# Bacteroides thetaiotaomicron proteome in glucose-containing CM medium versus LB

Anaerobic cultures of Bacteroides thetaiotaomicron grown in CM medium with glucose were compared with cultures grown in LB. This gut bacterium uses polysaccharide utilization loci, encoding SusC/SusD-type transporters and glycoside hydrolases, to harvest glycans. These loci are typically repressed when simple sugars such as glucose are available.

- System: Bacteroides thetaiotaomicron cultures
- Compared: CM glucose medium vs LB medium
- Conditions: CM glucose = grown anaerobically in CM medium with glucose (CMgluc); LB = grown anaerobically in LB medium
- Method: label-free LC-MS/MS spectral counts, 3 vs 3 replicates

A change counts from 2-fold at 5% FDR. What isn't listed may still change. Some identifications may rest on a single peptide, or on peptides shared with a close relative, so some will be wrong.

Of 2735 proteins compared, 27 were higher and 62 lower in “CM glucose” than in “LB”.

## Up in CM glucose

| gene | protein | fold | same direction in |
| --- | --- | --- | --- |
| BT_4737 | Pyruvate formate-lyase-activating enzyme | 19× | 3/3 |
| BT_3883 | 2-hydroxyhepta-2,4-diene-1,7-dioate isomerase | 11× | 3/3 |
| BT_3559 | Endonuclease/exonuclease/phosphatase family | 11× | 3/3 |
| BT_2050 | Putative lipoprotein | 10× | 3/3 |
| BT_3254 | Dipeptidyl peptidase IV | 8.6× | 3/3 |
| BT_2030 | Rpn family recombination-promoting nuclease/putative transposase | 8.6× | 3/3 |
| BT_1934 | Cyclin-like protein | 6.5× | 3/3 |
| BT_4738 | Formate acetyltransferase | 6.3× | 3/3 |
| BT_2944 | Putative UDP-N-acetylglucosamine 2-epimerase | 5.6× | 3/3 |
| leuB | 3-isopropylmalate dehydrogenase | 5.2× | 3/3 |
| BT_2663 | Tetratricopeptide repeat family protein | 4.9× | 3/3 |
| BT_4553 | NAD-dependent epimerase/dehydratase | 4.4× | 3/3 |
| lysA | Diaminopimelate decarboxylase | 4.3× | 3/3 |
| BT_2077 | Acetolactate synthase large subunit | 4× | 3/3 |
| mnmA1 | tRNA-specific 2-thiouridylase MnmA 1 | 3.9× | 3/3 |
| BT_0236 | Dipeptidyl-peptidase | 3.6× | 3/3 |
| rplE | Large ribosomal subunit protein uL5 | 3.5× | 3/3 |
| BT_2403 | Aspartokinase/homoserine dehydrogenase | 3.3× | 3/3 |
| BT_0421 | Tetratricopeptide repeat (TPR) family protein | 3× | 3/3 |
| rpmB | Large ribosomal subunit protein bL28 | 2.9× | 3/3 |
| BT_1579 | DUF4468 domain-containing protein | 2.6× | 3/3 |
| BT_4386 | Hypoxanthine-guanine phosphoribosyltransferase | 2.3× | 3/3 |
| BT_3771 | 3-oxoacyl-[acyl-carrier protein] reductase | 2× | 3/3 |

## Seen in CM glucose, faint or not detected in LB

| symbol | name | replicates detected |
| --- | --- | --- |
| BT_4316 | Putative lipoprotein | 3/3 |
| BT_2543 | Riboflavin biosynthesis protein | 3/3 |
| BT_1896 | Putative cell surface antigen | 3/3 |
| BT_0962 | Aldo/keto reductase | 3/3 |

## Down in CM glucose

| symbol | protein | fold | same direction in |
| --- | --- | --- | --- |
| hutU | Urocanate hydratase | 37× | 3/3 |
| buk | Probable butyrate kinase | 25× | 3/3 |
| BT_0317 | SusC homolog | 24× | 3/3 |
| BT_1039 | SusD homolog | 19× | 3/3 |
| BT_2167 | Elongation factor G | 15× | 3/3 |
| BT_1697 | Pyruvate carboxylase subunit B | 12× | 3/3 |
| gcvT | Aminomethyltransferase | 11× | 3/3 |
| BT_0459 | Beta-hexosaminidase | 10× | 3/3 |
| BT_0458 | Beta-mannosidase | 10× | 3/3 |
| BT_3983 | SusC homolog | 9.6× | 3/3 |
| BT_4220 | Flotillin-like protein | 9.3× | 3/3 |
| BT_4240 | Aminoglycoside phosphotransferase domain-containing protein | 8.8× | 3/3 |
| BT_3340 | Beta-galactosidase | 8.3× | 3/3 |
| BT_0250 | Dihydroorotase | 8× | 3/3 |
| BT_1784 | Uncharacterized protein | 8× | 3/3 |
| BT_1450 | Propionyl-CoA carboxylase beta chain | 7.1× | 3/3 |
| BT_2693 | Formiminotransferase-cyclodeaminase | 6.9× | 3/3 |
| BT_3233 | Galactose mutarotase-like protein | 6.9× | 3/3 |
| BT_4262 | Peptidyl-dipeptidase | 5.9× | 3/3 |
| BT_1449 | Biotin carboxylase | 5.7× | 3/3 |
| BT_1492 | Tyrosine phenol-lyase | 5.6× | 3/3 |
| BT_2551 | Phosphate butyryltransferase | 5.3× | 3/3 |
| BT_1334 | PhoH-like protein | 5.1× | 3/3 |
| BT_1973 | Glutamate dehydrogenase | 5.1× | 3/3 |
| fucI | L-fucose isomerase | 3.9× | 3/3 |
| BT_3844 | ATP-dependent DNA helicase recQ | 3.8× | 3/3 |
| BT_0644 | Pyruvate phosphate dikinase | 3.8× | 3/3 |
| hutI | Imidazolonepropionase | 3.7× | 3/3 |
| BT_3767 | Lactaldehyde reductase | 3.5× | 3/3 |
| BT_2145 | Ribonucleoside-diphosphate reductase alpha chain | 3.5× | 3/3 |
| ackA | Acetate kinase | 3.3× | 3/3 |
| BT_0418 | Outer membrane porin F | 3.2× | 3/3 |
| BT_2493 | ROK family transcriptional repressor, with glucokinase domain | 3.2× | 3/3 |
| BT_1719 | Sulfopyruvate decarboxylase subunit beta | 3× | 3/3 |
| BT_0565 | Putative heat shock protein | 2.7× | 3/3 |
| BT_3808 | Nucleotidyltransferase family protein | 2.5× | 3/3 |
| BT_2830 | DNA-binding protein HU-beta | 2.4× | 3/3 |
| BT_1104 | Small heat shock protein | 2.4× | 3/3 |
| BT_1391 | Bacterial outer membrane protein | 2.2× | 3/3 |
| BT_2844 | TPR domain protein | 2.2× | 3/3 |

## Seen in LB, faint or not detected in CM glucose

| symbol | description | replicates detected |
| --- | --- | --- |
| BT_3789 | SusD homolog | 3/3 |
| BT_3788 | SusC homolog | 3/3 |
| BT_3082 | 2,6-beta-D-fructofuranosidase | 3/3 |
| BT_2625 | SusD homolog | 3/3 |
| BT_3935 | Aminotransferase | 3/3 |
| BT_3791 | Concanavalin A-like lectin/glucanase | 3/3 |
| BT_3780 | Putative glycosidase, PH117-related | 3/3 |
| BT_3774 | Alpha-mannosidase | 3/3 |
| BT_1040 | SusC homolog | 3/3 |
| BT_3987 | Endo-beta-N-acetylglucosaminidase F1 | 3/3 |
| BT_1554 | Alanine dehydrogenase | 3/3 |
| BT_3787 | IPT/TIG domain-containing protein | 3/3 |
| BT_3792 | Putative alpha-1,6-mannanase | 3/3 |
| BT_0679 | Cation efflux system protein czcB | 3/3 |
| BT_2690 | Histidine ammonia-lyase | 3/3 |
| BT_0319 | SusD/RagB family nutrient-binding outer membrane lipoprotein | 3/3 |
| BT_2019 | Polyphosphate kinase | 3/3 |
| BT_3312 | Glucosylceramidase | 3/3 |
| BT_2807 | Glycoside hydrolase, family 35 | 3/3 |
| BT_1077 | Putative aspartate aminotransferase | 3/3 |
| BT_2128 | Fucose kinase | 3/3 |
| BT_4005 | NigD-like C-terminal domain-containing protein | 3/3 |

Glycan-utilization proteins dominate the decreases, with numerous SusC/SusD homologs, mannosidases and beta-hexosaminidase falling or not detected in glucose medium. Urocanate hydratase, butyrate kinase and phosphate butyryltransferase drop sharply as well, consistent with less amino-acid fermentation. Pyruvate formate-lyase and its activating enzyme are among the largest increases.